== Proteome changes after dTAG-induced degradation of Symplekin in human HCT116 cells ==

Symplekin is a scaffold of the cleavage and polyadenylation complex that processes mRNA 3' ends, and it has also been implicated in terminating non-coding transcription alongside the Restrictor complex. Here endogenous Symplekin in HCT116 colorectal cancer cells carries a dTAG degron; adding a dTAG ligand recruits an E3 ubiquitin ligase to the tagged protein and triggers its proteasomal degradation. Whole-cell proteomes of treated cells were compared with untreated cells of the same line.

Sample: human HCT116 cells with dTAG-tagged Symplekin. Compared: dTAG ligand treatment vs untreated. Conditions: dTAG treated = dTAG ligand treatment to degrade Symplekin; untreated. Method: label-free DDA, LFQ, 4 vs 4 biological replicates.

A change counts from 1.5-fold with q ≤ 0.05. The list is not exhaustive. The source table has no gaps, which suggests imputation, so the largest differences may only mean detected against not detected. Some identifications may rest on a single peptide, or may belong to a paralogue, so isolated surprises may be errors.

Of 3856 proteins tested, 19 were higher and 17 lower in “dTAG treated” than in “untreated”.

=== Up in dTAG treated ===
symbol	description	fold	consistent_replicates
CBX5	Chromobox protein homolog 5	2.7×	4/4
DIDO1	Death-inducer obliterator 1	2.6×	4/4
SMTN	Smoothelin	2.1×	4/4
CDCA5	Sororin	2.1×	4/4
DHRS7B	Dehydrogenase/reductase SDR family member 7B	2×	4/4
KIF2C	Kinesin-like protein KIF2C	2×	4/4
AURKA	Aurora kinase A	1.7×	4/4
H2AC14/H2AC12/H2AJ/…	Histone H2A type 1-J	1.7×	4/4
KIF20A	Kinesin-like protein KIF20A	1.7×	4/4
RBBP6	E3 ubiquitin-protein ligase RBBP6	1.7×	4/4
KIFC1	Kinesin-like protein KIFC1	1.7×	4/4
RACGAP1	Rac GTPase-activating protein 1	1.6×	4/4
TACC3	Transforming acidic coiled-coil-containing protein 3	1.6×	4/4
PLPBP	Pyridoxal phosphate homeostasis protein	1.5×	4/4
PRC1	Protein regulator of cytokinesis 1	1.5×	4/4
ANLN	Anillin	1.5×	4/4
H2BC13/H2BC14/H2BC15/…	Histone H2B type 1-L	1.5×	4/4
APOOL	MICOS complex subunit MIC27	1.5×	4/4
KIF11	Kinesin-like protein KIF11	1.5×	4/4

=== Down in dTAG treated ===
gene	protein	fold	consistent_replicates
TMEM126A	Transmembrane protein 126A	3.9×	4/4
PAK4	Serine/threonine-protein kinase PAK 4	3.3×	4/4
EMG1	Ribosomal RNA small subunit methyltransferase NEP1	2.8×	4/4
SYMPK	Symplekin	2.4×	4/4
BOP1	Ribosome biogenesis protein BOP1	1.9×	4/4
DDX56	Probable ATP-dependent RNA helicase DDX56	1.9×	4/4
CTU2	Cytoplasmic tRNA 2-thiolation protein 2	1.8×	4/4
USP19	Ubiquitin carboxyl-terminal hydrolase 19	1.8×	4/4
GPATCH4	G patch domain-containing protein 4	1.7×	4/4
SUPT6H	Transcription elongation factor SPT6	1.6×	4/4
EHD2	EH domain-containing protein 2	1.6×	4/4
CLIC3	Chloride intracellular channel protein 3	1.6×	4/4
SLC38A2	Sodium-coupled neutral amino acid symporter 2	1.6×	4/4
NAT10	RNA cytidine acetyltransferase	1.6×	4/4
MYBBP1A	Myb-binding protein 1A	1.5×	4/4
CORO7/PAM16	Coronin-7	1.5×	4/4
CDH3	Cadherin-3	1.5×	4/4

Symplekin itself falls only about 2.4-fold, so depletion is partial at the protein level. Proteins rising with treatment are dominated by mitotic and cytokinesis factors (AURKA, TACC3, KIF11, KIF20A, KIF2C, KIFC1, PRC1, ANLN, RACGAP1, sororin) together with some histones, which suggests a shift in cell-cycle distribution rather than a direct effect. Several nucleolar ribosome biogenesis proteins (BOP1, DDX56, EMG1, NAT10, MYBBP1A) are lower.